**BTF3L4, Transcription factor BTF3 homolog 4, Homo sapiens (entries 1 to 289 of 867)**

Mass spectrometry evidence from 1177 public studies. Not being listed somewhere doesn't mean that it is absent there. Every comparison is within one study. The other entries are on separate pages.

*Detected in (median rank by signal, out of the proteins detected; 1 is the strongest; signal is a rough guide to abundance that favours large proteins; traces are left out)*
- stem cell-derived islets: #220 of 4700 (1 study)
- double-positive cells: #280 of 5800 (1 study)
- neurons: #300 of 5800 (1 study)
- HEK293T cells (Homo sapiens with Severe acute respiratory syndrome coronavirus 2): #330 of 5200 (1 study)
- telencephalic organoids: #350 of 5900 (1 study)
- hESC-derived organoids: #420 of 7200 (1 study)
- chorionic villus: #130 of 680 (1 study)
- RCC4 cells: #400 of 6300 (1 study)
- VL-17A cells: #400 of 6100 (1 study)
- Merkel cell carcinoma xenograft tumor (Homo sapiens with Mus musculus): #550 of 11000 (1 study)
- pheochromocytoma cells: #330 of 3600 (1 study)
- mammary xenograft tumor (Homo sapiens with Mus musculus): #500 of 8100 (1 study)
- SK-BR-3 cells: #440 of 5600 (3 studies, 290 to 2700)
- NT2 cells: #490 of 6100 (2 studies, 140 to 840)
- kidney organoids: #390 of 3800 (2 studies, 200 to 580)
- HMEC-1 cells: #380 of 3300 (1 study)
- SU-DIPGXIII cells: #340 of 2600 (1 study)
- BeWo b30 cells: #440 of 4000 (1 study)
- leukemic stem/progenitor cells: #610 of 7800 (1 study)
- EBC-1 cells: #490 of 5000 (2 studies, 460 to 530)
- KM12SM cells: #580 of 6700 (1 study)
- Huh7 xenograft tumor (Homo sapiens with Mus musculus): #480 of 4400 (1 study)
- mobilized peripheral blood CD34+ cells: #660 of 8300 (1 study)
- NBL-S cells: #460 of 3900 (1 study)
- KCNR cells: #700 of 8700 (1 study)
- microglia: #650 of 7200 (1 study)
- SK-N-BE(2)-C cells: #520 of 4700 (1 study)
- neural stem cells: #720 of 8400 (2 studies, 520 to 910)
- SaOS-2 cells: #590 of 5400 (2 studies, 240 to 940)
- hepatocyte-like cells: #470 of 3300 (1 study)
- ChiPS4 cells: #520 of 3900 (1 study)
- HEK293A cells: #560 of 4400 (1 study)
- Mast97 cells: #800 of 8700 (1 study)
- NLF cells: #530 of 3600 (1 study)
- cultured cancer cells: #810 of 8300 (1 study)
- Panc 10.05 cells: #660 of 5500 (1 study)
- OCI-AML3 cells: #590 of 4300 (3 studies, 470 to 1000)
- iPSC-derived midbrain dopaminergic neurons: #740 of 6800 (2 studies, 410 to 1100)
- iPSC-derived cardiomyocyte differentiation culture: #590 of 4400 (1 study)
- KM12C cells: #740 of 6800 (1 study)
- MD55A3 cells: #800 of 7700 (1 study)
- hepatic progenitor cells: #540 of 3400 (1 study)
- IMR-32 cells: #530 of 3200 (1 study)
- iPSC-derived myoblasts: #720 of 5700 (1 study)
- SK-MEL-147 cells: #850 of 8000 (1 study)
- SK-MEL-239 cells: #660 of 4700 (1 study)
- COR-L24 cells: #900 of 8500 (1 study)
- giant cell tumor of bone cells: #820 of 7000 (1 study)
- DAOY cells: #760 of 5900 (2 studies, 280 to 1200)
- prostate cancer cells: #860 of 7100 (3 studies, 540 to 1800)
- pancreatic cancer cell lines: #610 of 3500 (1 study)
- trophectoderm-like cells: #980 of 8600 (1 study)
- BLM cells: #920 of 7700 (1 study)
- HFFF-TERT fibroblasts (Homo sapiens with human cytomegalovirus): #800 of 5800 (1 study)
- HaCaT cells (Homo sapiens with Human alphaherpesvirus 1): #800 of 5800 (1 study)
- Flp-In T-REx 293 cells: #960 of 8300 (1 study)
- SGBS preadipocytes: #540 of 2600 (1 study)
- SET-2 cells: #820 of 5900 (1 study)
- mammary epithelial and breast cancer cell lines: #700 of 4300 (1 study)
- blastocyst: #820 of 5800 (1 study)
- QBI-293 cells: #920 of 7000 (1 study)
- synovial fibroblasts: #700 of 4100 (2 studies, 530 to 880)
- BEAS-2B cells: #800 of 5100 (2 studies, 760 to 840)
- PANC-1 and stellate cell co-culture: #520 of 2200 (1 study)
- osteosarcoma cells: #940 of 7100 (1 study)
- stratum corneum: #660 of 3500 (1 study)
- NCI-H660 cells: #1100 of 9500 (1 study)
- HCC1937 cells: #720 of 4100 (1 study)
- UT-7 cells: #860 of 5900 (1 study)
- HEK293 cells: #870 of 6000 (46 studies, middle half 610 to 1200)
- LP-1 cells: #1000 of 8100 (1 study)
- NCI-H2030 cells: #850 of 5600 (2 studies, 680 to 1000)
- lymphoma cell lines: #1100 of 9100 (1 study)
- LNCaP cells: #880 of 6000 (7 studies, 470 to 1600)
- iPSC-derived midbrain progenitor cells: #930 of 6700 (1 study)
- Ishikawa cells: #840 of 5400 (2 studies, 660 to 1000)
- iPSC-derived dopaminergic neurons: #1100 of 8800 (1 study)
- NT2-D1 cells: #810 of 4800 (1 study)
- HK-2 cells: #800 of 4600 (2 studies, 620 to 990)
- induced pluripotent stem cells: #1000 of 7200 (19 studies, middle half 840 to 1700)
- SKM-1 cells: #930 of 6000 (1 study)
- exocrine pancreas: #920 of 5800 (2 studies, 850 to 990)
- MDA-MB-436 cells: #490 of 1600 (1 study)
- H4 cells: #870 of 5100 (1 study)
- pluripotent stem cell-derived neurons: #780 of 4100 (1 study)
- SEM cells: #1100 of 8100 (1 study)
- KGN cells: #790 of 4100 (3 studies, 760 to 1300)
- melanoma tumor: #650 of 2700 (1 study)
- neural progenitor cells: #940 of 5700 (5 studies, 400 to 1400)
- peripheral blood mononuclear cells: #970 of 6100 (4 studies, 680 to 2600)
- MAST109 cells: #1200 of 8700 (1 study)
- HMy2.C1R cells: #1100 of 7700 (1 study)
- midbrain organoids: #840 of 4400 (2 studies, 720 to 960)
- OPM-2 cells: #1100 of 8100 (1 study)
- pluripotent stem cells: #960 of 5600 (1 study)
- kidney endothelial cells: #1200 of 8500 (1 study)
- ML-2 cells: #990 of 5800 (1 study)
- hematopoietic stem cells: #760 of 3500 (1 study)
- iPSC-derived astrocytes (Homo sapiens with JC polyomavirus): #1100 of 7600 (1 study)
- T47D cells: #850 of 4300 (8 studies, middle half 640 to 1400)
- NCI-H23 cells: #960 of 5400 (2 studies, 480 to 1400)
- cortical plate: #660 of 2600 (1 study)
- bone marrow stromal cells: #520 of 1600 (1 study)
- germinal vesicle oocytes: #1000 of 6000 (1 study)
- pancreatic β-like cell spheroids: #640 of 2400 (1 study)
- SK-MEL-2 cells: #1100 of 6600 (1 study)
- SH-SY5Y cells: #1100 of 7300 (14 studies, middle half 860 to 1600)
- iPSC-derived cardiomyocytes: #900 of 4600 (8 studies, middle half 740 to 1100)
- Panc-1 cells: #990 of 5600 (8 studies, middle half 750 to 1200)
- neuroblastoma cells: #690 of 2700 (2 studies, 50 to 1300)
- EOL-1 cells: #1000 of 5900 (1 study)
- iPSC-derived neurons: #1100 of 6800 (6 studies, 420 to 4600)
- iPSC-derived endothelial cells: #1100 of 6700 (1 study)
- OCI-AML2 cells: #980 of 5200 (2 studies, 950 to 1000)
- PLB-985 cells: #1000 of 5900 (1 study)
- U-87 MG cells: #1200 of 7400 (3 studies, 1100 to 3600)
- organotypic epidermis: #1100 of 6700 (1 study)
- tumor interstitial fluid: #650 of 2200 (1 study)
- cardiac endothelial cells: #1300 of 8400 (1 study)
- OVCAR-8 cells: #1100 of 6300 (2 studies, 630 to 1600)
- SK-N-BE(2) cells: #1100 of 6600 (2 studies, 900 to 1300)
- neural retina: #400 of 810 (1 study)
- ventricular zone: #700 of 2600 (1 study)
- A431 cells: #1100 of 6200 (4 studies, 840 to 2900)
- kidney tubules: #980 of 5000 (1 study)
- brain endothelial cells: #1300 of 8500 (1 study)
- head and neck squamous cell carcinoma tumor: #1300 of 9200 (1 study)
- ovarian tumor: #1200 of 7300 (3 studies, 760 to 1500)
- A375R cells: #1100 of 5600 (1 study)
- liver sinusoidal endothelial cells: #1200 of 6800 (1 study)
- ACH-3P cells: #720 of 2600 (1 study)
- cytotrophoblast progenitor cells: #770 of 2900 (1 study)
- 22Rv1 cells: #1000 of 5100 (9 studies, middle half 910 to 1900)
- THP-1 macrophages: #900 of 4000 (10 studies, middle half 430 to 1300)
- HEL92.1.7 cells: #1100 of 5800 (1 study)
- T-ALL cells: #1000 of 4800 (2 studies, 880 to 1100)
- BxPC-3 cells: #840 of 3300 (3 studies, 780 to 1600)
- Flp-In 293 cells: #1300 of 7700 (1 study)
- lung endothelial cells: #1300 of 8500 (1 study)
- patient-derived glioblastoma cells: #930 of 4100 (1 study)
- cholangiocytes: #1300 of 7500 (1 study)
- memory T cells: #1100 of 5500 (1 study)
- AC16 cells: #1200 of 6500 (2 studies, 920 to 1400)
- colon organoids: #1000 of 4800 (2 studies, 850 to 1200)
- reticulocytes: #500 of 1200 (1 study)
- bone marrow reticulocytes: #610 of 1700 (1 study)
- HGEK-16 gingival keratinocytes (Homo sapiens with Aggregatibacter aphrophilus with Aggregatibacter actinomycetemcomitans): #850 of 3300 (1 study)
- ME-1 cells: #1100 of 5800 (1 study)
- lentoid bodies: #1400 of 8700 (1 study)
- intermediate monocytes: #950 of 4100 (1 study)
- NB4 cells: #1000 of 4900 (2 studies, 940 to 1100)
- T-REx-293 cells: #1300 of 7100 (2 studies, 960 to 1600)
- THP-1 cells (Homo sapiens with Semliki Forest virus): #1000 of 4900 (1 study)
- HGEK-16 gingival keratinocytes (Homo sapiens with Aggregatibacter aphrophilus): #860 of 3300 (1 study)
- embryonic stem cells: #1300 of 7100 (6 studies, 600 to 3500)
- MDA-MB-415 cells: #960 of 4000 (1 study)
- brainstem organoids: #830 of 3000 (1 study)
- MOLM-13 cells: #1200 of 5800 (3 studies, 1100 to 1500)
- myotubes: #900 of 3500 (2 studies, 740 to 1100)
- KG-1 cells: #1200 of 6000 (1 study)
- liver endothelial cells: #1400 of 8400 (1 study)
- cultured adipocytes: #1200 of 6000 (1 study)
- limbal epithelial stem cells: #990 of 4100 (1 study)
- THP-1 cells: #1100 of 4600 (18 studies, middle half 910 to 1300)
- menstrual blood-derived mesenchymal stem cells: #550 of 1300 (1 study)
- H441 cells: #1400 of 7700 (2 studies, 1300 to 1500)
- B-ALL cells: #660 of 1800 (1 study)
- H1299 cells: #1300 of 7300 (3 studies, 1300 to 1500)
- HEK293T cells: #1100 of 5400 (42 studies, middle half 770 to 1500)
- blood outgrowth endothelial cells: #1400 of 8300 (1 study)
- ERα-CALUX cells: #1100 of 4700 (1 study)
- HGEK-16 gingival keratinocytes: #870 of 3100 (1 study)
- Kasumi-1 cells: #1100 of 4500 (3 studies, 890 to 1600)
- endothelial colony forming cells: #1400 of 8300 (1 study)
- pancreatic islets: #1100 of 4700 (3 studies, 330 to 2100)
- WaGa cells (Homo sapiens with Merkel cell polyomavirus): #1000 of 4200 (1 study)
- RMG-1 cells: #800 of 2500 (1 study)
- brain organoids (Homo sapiens with Oropouche virus): #1200 of 5200 (1 study)
- U937 cells: #1200 of 5800 (5 studies, 1100 to 2900)
- imBMEP-A cells: #950 of 3500 (1 study)
- esophagus: #1100 of 4600 (4 studies, 610 to 3100)
- PeTa cells: #970 of 3700 (1 study)
- KG-1a cells: #1200 of 6000 (1 study)
- OCI-AML5 cells: #1200 of 5900 (1 study)
- cerebral organoids: #1200 of 5700 (8 studies, middle half 1100 to 1400)
- H9 embryonic stem cells: #1100 of 4600 (1 study)
- 1321N1 cells: #1700 of 11000 (1 study)
- bone marrow mesenchymal stromal cells: #1100 of 4800 (2 studies, 790 to 1500)
- HAP1 cells: #1400 of 7000 (12 studies, middle half 1200 to 1700)
- induced neurons: #1400 of 7600 (3 studies, 570 to 2000)
- AMO-1 cells: #1000 of 3900 (2 studies, 860 to 1200)
- metastatic pancreatic ductal adenocarcinoma tumor: #1400 of 7000 (1 study)
- osteoblasts: #1400 of 7100 (1 study)
- cortical organoids: #1100 of 4800 (5 studies, 440 to 2100)
- brown adipocytes: #910 of 3100 (1 study)
- Jurkat cells: #1300 of 5900 (18 studies, middle half 1000 to 1500)
- SUM159PT cells: #1200 of 5500 (5 studies, 620 to 3400)
- SIG-M5 cells: #1300 of 5800 (1 study)
- pericytes (Homo sapiens with Severe acute respiratory syndrome coronavirus 2): #1300 of 6500 (1 study)
- cardiac fibroblasts: #940 of 3200 (2 studies, 930 to 950)
- OMM2.5 cells: #970 of 3400 (1 study)
- ALL-SIL cells: #960 of 3300 (1 study)
- MFM223 and MDA-MB-231 cells: #1400 of 6900 (1 study)
- Mono-Mac-6 cells: #1300 of 6000 (1 study)
- HFF-1 cells (Homo sapiens with Monkeypox virus): #930 of 3000 (1 study)
- teratoma: #990 of 3400 (1 study)
- SK-OV-3 cells: #920 of 2900 (5 studies, 470 to 3100)
- alveolar type 2 epithelial cells: #860 of 2600 (1 study)
- THP-1 cells (Homo sapiens with Mycobacterium marinum): #940 of 3100 (1 study)
- dermal fibroblasts: #1200 of 5300 (8 studies, middle half 1100 to 1600)
- HEK293 Flp-In cells: #1600 of 8400 (1 study)
- SW480 cells: #1400 of 6900 (7 studies, 440 to 3800)
- EA.hy926 cells: #1500 of 7900 (2 studies, 1100 to 1900)
- BT-474 cells: #1300 of 5800 (4 studies, 1100 to 2100)
- JSQ-3 cells: #980 of 3300 (1 study)
- glioma stem cells: #1600 of 8500 (2 studies, 1500 to 1600)
- MV4-11 cells: #1400 of 6300 (6 studies, 950 to 1700)
- naive T cells: #1300 of 5400 (1 study)
- NCI-H929 cells: #1600 of 8500 (1 study)
- monocyte-derived mature dendritic cells (Homo sapiens with Human alphaherpesvirus 1): #1100 of 3900 (1 study)
- conventional CD4+ T cells: #950 of 3000 (1 study)
- medulloblastoma tumor: #1600 of 8300 (1 study)
- A431/CCKBR cells: #1000 of 3500 (1 study)
- SKOV3-IP1 cells: #1400 of 6300 (1 study)
- HUVEC: #1400 of 6300 (6 studies, 980 to 2100)
- K562 cells: #1400 of 6100 (21 studies, middle half 940 to 1800)
- RPE1 cells: #1100 of 3800 (4 studies, 690 to 2500)
- SK-N-BE(2) cells (Homo sapiens with Human alphaherpesvirus 3): #1300 of 5600 (1 study)
- pericytes (Homo sapiens with Human immunodeficiency virus 1 with Severe acute respiratory syndrome coronavirus 2): #1400 of 6500 (1 study)
- HaCaT cells: #1200 of 4900 (6 studies, 810 to 2000)
- iPSC-derived cardiac cells: #1500 of 6800 (1 study)
- bronchial epithelial cells (Homo sapiens with Severe acute respiratory syndrome coronavirus 2): #1300 of 5400 (1 study)
- WM239A cells: #1500 of 7200 (1 study)
- SK-MEL-28 cells: #1800 of 11000 (1 study)
- Huh7 cells: #1500 of 7200 (11 studies, middle half 1100 to 2800)
- AGS cells: #1300 of 5300 (3 studies, 1100 to 1400)
- MKL-1 cells (Homo sapiens with Merkel cell polyomavirus): #1100 of 3900 (1 study)
- 143B cells: #1200 of 4500 (1 study)
- CD3+ T cells: #990 of 3100 (1 study)
- choroid plexus organoids: #1400 of 6300 (1 study)
- fibroblasts (Homo sapiens with human cytomegalovirus): #1500 of 6600 (1 study)
- pancreas: #910 of 2600 (5 studies, 860 to 1200)
- MM6 cells: #1400 of 5900 (1 study)
- OE19 cells: #1000 of 3200 (1 study)
- MCF-7 cells: #1200 of 4600 (31 studies, middle half 940 to 1600)
- bone marrow mesenchymal stem cells: #1300 of 5500 (2 studies, 1100 to 1600)
- hepatic stellate cells: #1400 of 6400 (1 study)
- astrocytes: #1100 of 4000 (3 studies, 820 to 3500)
- LUHMES cells: #1200 of 4700 (2 studies, 1000 to 1500)
- stem cell-derived cardiomyocyte aggregates: #1100 of 4000 (1 study)
- RKO cells: #1300 of 4700 (8 studies, middle half 810 to 1400)
- transplanted colon organoids: #1300 of 4700 (1 study)
- glioblastoma primary cells: #1000 of 3200 (1 study)
- thymus: #1000 of 3100 (1 study)
- monocyte-derived mature dendritic cells (Homo sapiens with Human alphaherpesvirus 2): #1100 of 3900 (1 study)
- hCMEC/D3 cells: #1400 of 5500 (2 studies, 850 to 1900)
- Huh7 cells (Homo sapiens with Zika virus): #780 of 1800 (1 study)
- naive B cells: #1100 of 3300 (2 studies, 900 to 1200)
- OCI cells: #1000 of 2900 (1 study)
- Ewing sarcoma cells: #1600 of 7300 (1 study)
- 2102Ep cells: #1100 of 3200 (1 study)
- bronchial epithelial cells (Homo sapiens with Severe acute respiratory syndrome-related coronavirus): #1400 of 5400 (1 study)
- granulosa cells: #1200 of 4000 (4 studies, 900 to 2500)
- UM-UC-3 cells: #1400 of 5200 (1 study)
- medulloblastoma: #1600 of 7700 (2 studies, 1500 to 1800)
- monocytes: #1000 of 3000 (3 studies, 860 to 1100)
- RS4;11 cells: #1400 of 5800 (1 study)
- umbilical vein endothelial cells: #1400 of 5600 (4 studies, 1100 to 2200)
- mature monocyte-derived dendritic cells (Homo sapiens with human herpesvirus 1): #1200 of 3800 (1 study)
- colon cancer cells: #1500 of 6100 (1 study)
- chronic lymphocytic leukemia cells: #1200 of 4000 (2 studies, 980 to 1400)
- aortic endothelial cells: #1500 of 6100 (2 studies, 1300 to 1600)
- BT40 cells: #1300 of 4600 (1 study)
- HepG2 cells: #1500 of 6200 (19 studies, middle half 1200 to 2000)
- HUVEC-CS cells: #1500 of 5900 (1 study)
- 2-cell embryo: #1500 of 6100 (1 study)
- A375 cells: #1500 of 5800 (15 studies, middle half 950 to 1800)
- HD-MB03 cells: #1300 of 4300 (2 studies, 1100 to 1400)
- HPNE cells: #1300 of 4900 (1 study)
- A1847 cells: #1300 of 4400 (1 study)
- myocardium: #1500 of 6000 (1 study)
- subcutaneous adipose tissue: #1300 of 4800 (2 studies, 1100 to 1600)
- monocyte-derived mature dendritic cells: #1200 of 3900 (1 study)
- JJN-3 cells: #1800 of 8400 (1 study)
- bronchial epithelial cells: #1300 of 4600 (2 studies, 1200 to 1400)
- LPS141 cells: #1600 of 6600 (1 study)
- H1688 cells: #900 of 2200 (1 study)
- QH cells: #1200 of 3500 (1 study)
- HCT-15 cells: #1500 of 5900 (2 studies, 710 to 2300)